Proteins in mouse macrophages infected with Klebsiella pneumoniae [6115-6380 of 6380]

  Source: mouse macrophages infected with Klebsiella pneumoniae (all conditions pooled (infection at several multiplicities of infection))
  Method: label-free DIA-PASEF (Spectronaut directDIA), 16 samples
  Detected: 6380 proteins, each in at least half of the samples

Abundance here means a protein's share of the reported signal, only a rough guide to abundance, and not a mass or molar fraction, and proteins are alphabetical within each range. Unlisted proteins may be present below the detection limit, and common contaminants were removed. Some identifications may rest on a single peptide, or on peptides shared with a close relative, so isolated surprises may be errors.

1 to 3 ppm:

| Gene name | Matched species |
| --- | --- |
| Abhd1 | Mus musculus |
| Acacb | Mus musculus |
| Acyp1 | Mus musculus |
| Adnp2 | Mus musculus |
| Amotl1 | Mus musculus |
| Anapc11 | Mus musculus |
| Arsa | Mus musculus |
| Asnsd1 | Mus musculus |
| Atg4a | Mus musculus |
| Atp5mc1 | Mus musculus |
| B3GNT2 | Mus musculus |
| Bmpr2 | Mus musculus |
| Bnip5 | Mus musculus |
| Bora | Mus musculus |
| Brca1 | Mus musculus |
| Btg2 | Mus musculus |
| Cabin1 | Mus musculus |
| Ccdc88a | Mus musculus |
| Ccdc90b | Mus musculus |
| Ccnt2 | Mus musculus |
| Cdh4 | Mus musculus |
| Cdk2ap1 | Mus musculus |
| Cdkn1b | Mus musculus |
| Cfap410 | Mus musculus |
| Cfb | Mus musculus |
| Cgnl1 | Mus musculus |
| Chst10 | Mus musculus |
| Chtf8 | Mus musculus |
| Cnep1r1 | Mus musculus |
| Cop1 | Mus musculus |
| Cox18 | Mus musculus |
| Crcp | Mus musculus |
| Cry2 | Mus musculus |
| Cyfip2 | Mus musculus |
| Dennd1c | Mus musculus |
| Dennd6a | Mus musculus |
| Dhx32 | Mus musculus |
| Dhx40 | Mus musculus |
| Dnah1 | Mus musculus |
| Dnah7c | Mus musculus |
| Dnajc1 | Mus musculus |
| DSCC1 | Mus musculus |
| Dusp11 | Mus musculus |
| Eapp | Mus musculus |
| Edrf1 | Mus musculus |
| Ehd2 | Mus musculus |
| Elovl5 | Mus musculus |
| Ergic2 | Mus musculus |
| Esco2 | Mus musculus |
| Esrra/Esrrb | Mus musculus |
| Etnk1 | Mus musculus |
| Etnppl | Mus musculus |
| Etv3 | Mus musculus |
| Farp2 | Mus musculus |
| Ferry3 | Mus musculus |
| Filip1l | Mus musculus |
| Gabarap | Mus musculus |
| Gatad1 | Mus musculus |
| Gcc1 | Mus musculus |
| Gm28778 | Mus musculus |
| Gpbp1l1 | Mus musculus |
| Gtf2h1 | Mus musculus |
| Gtf3a | Mus musculus |
| Gtpbp6 | Mus musculus |
| H3-5/H3-3a | Mus musculus |
| Haspin | Mus musculus |
| Heca | Mus musculus |
| Hps4 | Mus musculus |
| Ice1 | Mus musculus |
| Ice2 | Mus musculus |
| Ift46 | Mus musculus |
| Iqcb1 | Mus musculus |
| Kansl1 | Mus musculus |
| Kctd10 | Mus musculus |
| Kdm4b | Mus musculus |
| Khk | Mus musculus |
| Kifc5b | Mus musculus |
| Lats2/Lats1 | Mus musculus |
| Lrif1 | Mus musculus |
| Lztr1 | Mus musculus |
| Map3k3 | Mus musculus |
| Map3k7 | Mus musculus |
| Maskbp3 | Mus musculus |
| Mcrs1 | Mus musculus |
| Med13 | Mus musculus |
| Med29 | Mus musculus |
| Mettl18 | Mus musculus |
| Mis18bp1 | Mus musculus |
| Mlst8 | Mus musculus |
| Mospd1 | Mus musculus |
| Mpnd | Mus musculus |
| Mpp2 | Mus musculus |
| Mprip | Mus musculus |
| Mrpl54 | Mus musculus |
| Mrpl55 | Mus musculus |
| Msi2 | Mus musculus |
| Mslnl | Mus musculus |
| Mtbp | Mus musculus |
| Mterf4 | Mus musculus |
| Mtfmt | Mus musculus |
| Mtg2 | Mus musculus |
| N4bp2l2 | Mus musculus |
| Ncoa7 | Mus musculus |
| Nmnat1 | Mus musculus |
| Nsrp1 | Mus musculus |
| Ofd1 | Mus musculus |
| Pacsin3 | Mus musculus |
| Pag1 | Mus musculus |
| Pank1 | Mus musculus |
| Pank2 | Mus musculus |
| Pcnx3 | Mus musculus |
| Per1 | Mus musculus |
| Pex7 | Mus musculus |
| Phlpp1 | Mus musculus |
| Phospho2 | Mus musculus |
| Pigq | Mus musculus |
| Pltp | Mus musculus |
| Pnrc1 | Mus musculus |
| Poc1a | Mus musculus |
| Ppcdc | Mus musculus |
| Ppp1r11 | Mus musculus |
| ptsI | Klebsiella pneumoniae |
| Pygo2 | Mus musculus |
| pykF | Klebsiella pneumoniae |
| Rab2b | Mus musculus |
| Rab3ip | Mus musculus |
| Rasal2 | Mus musculus |
| Rdh10 | Mus musculus |
| Rgl2 | Mus musculus |
| Rhpn1 | Mus musculus |
| Rmdn2 | Mus musculus |
| Rogdi | Mus musculus |
| rpmG | Klebsiella pneumoniae |
| rpsG | Klebsiella pneumoniae |
| S100a1 | Mus musculus |
| Samd1 | Mus musculus |
| Scmh1 | Mus musculus |
| Scyl3 | Mus musculus |
| Senp6 | Mus musculus |
| Sgsh | Mus musculus |
| Sike1 | Mus musculus |
| Simc1 | Mus musculus |
| Skp2 | Mus musculus |
| Slc19a1 | Mus musculus |
| Slc24a5 | Mus musculus |
| Slc38a1 | Mus musculus |
| Slc44a1 | Mus musculus |
| Snx10 | Mus musculus |
| Sorbs1 | Mus musculus |
| Sp1 | Mus musculus |
| Stx18 | Mus musculus |
| Sypl1 | Mus musculus |
| Tbc1d10a | Mus musculus |
| Tdrd3 | Mus musculus |
| Thoc7 | Mus musculus |
| Thumpd2 | Mus musculus |
| Tmem106b | Mus musculus |
| Tmem14c | Mus musculus |
| Tmem38b | Mus musculus |
| Tnfrsf1b | Mus musculus |
| Top3a | Mus musculus |
| Topors | Mus musculus |
| Tp53 | Mus musculus |
| Trp53rka | Mus musculus |
| Tsc1 | Mus musculus |
| Twnk | Mus musculus |
| Ulk1 | Mus musculus |
| Umad1 | Mus musculus |
| Wwp1 | Mus musculus |
| Yae1d1 | Mus musculus |
| Zbtb33 | Mus musculus |
| Zcrb1 | Mus musculus |
| Zfhx3 | Mus musculus |
| Zfp217 | Mus musculus |
| Zfp512b | Mus musculus |
| Zfx | Mus musculus |
| Zmat1 | Mus musculus |
| Zmat5 | Mus musculus |
| Zmym3 | Mus musculus |

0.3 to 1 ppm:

| Gene name | Matched species |
| --- | --- |
| Abca17 | Mus musculus |
| Alox5ap | Mus musculus |
| Ap5m1 | Mus musculus |
| Apobec3 | Mus musculus |
| C1d | Mus musculus |
| Capn15 | Mus musculus |
| Castor2 | Mus musculus |
| Ccdc191 | Mus musculus |
| Ccnb2 | Mus musculus |
| Cd99l2 | Mus musculus |
| Cds2 | Mus musculus |
| Cerk | Mus musculus |
| Cisd3 | Mus musculus |
| Clasrp | Mus musculus |
| Cntnap2 | Mus musculus |
| Csgalnact2 | Mus musculus |
| Cyb561d2 | Mus musculus |
| Dffb | Mus musculus |
| Dmac1 | Mus musculus |
| Dnajc16 | Mus musculus |
| efp | Klebsiella pneumoniae |
| Ehbp1 | Mus musculus |
| Evi5l | Mus musculus |
| Fam193a | Mus musculus |
| Fbxl4 | Mus musculus |
| Fbxo11 | Mus musculus |
| Fbxo33 | Mus musculus |
| Galnt6 | Mus musculus |
| Ggps1 | Mus musculus |
| Gmnn | Mus musculus |
| Gpr180 | Mus musculus |
| Ifi211 | Mus musculus |
| Igf2bp2 | Mus musculus |
| Ing1 | Mus musculus |
| Inpp5e | Mus musculus |
| Jade1 | Mus musculus |
| Khdc4 | Mus musculus |
| KPN_01050 | Klebsiella pneumoniae |
| Kxd1 | Mus musculus |
| Marchf7 | Mus musculus |
| Mcph1 | Mus musculus |
| Micos13 | Mus musculus |
| Mrps14 | Mus musculus |
| Mttp | Mus musculus |
| Myh14 | Mus musculus |
| Myt1l | Mus musculus |
| N4bp1 | Mus musculus |
| N4bp2l1 | Mus musculus |
| Pakap | Mus musculus |
| Pard6a | Mus musculus |
| pduF | Klebsiella pneumoniae |
| Pex3 | Mus musculus |
| Pls1 | Mus musculus |
| Plscr1 | Mus musculus |
| Prcp | Mus musculus |
| Prph | Mus musculus |
| pth | Klebsiella pneumoniae |
| Q9CWU4 | Mus musculus |
| R3hcc1l | Mus musculus |
| Rbm43 | Mus musculus |
| Rgn | Mus musculus |
| Rgp1 | Mus musculus |
| Rubcn | Mus musculus |
| Samtor | Mus musculus |
| Spn | Mus musculus |
| Stk39 | Mus musculus |
| Thap1 | Mus musculus |
| Ttyh3 | Mus musculus |
| Ubac2 | Mus musculus |
| Usp11 | Mus musculus |
| Vps37a | Mus musculus |
| Zfp52 | Mus musculus |
| Znf280d | Mus musculus |
| Znf48 | Mus musculus |

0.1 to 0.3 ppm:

  Bcor
  Cyp2c38
  Dagla
  Dgki
  Dipk2a
  Fancb
  Prdm1
  Rab44
  Rad54b
  Svbp
  Tenm1
  Tmem256
  Tsr3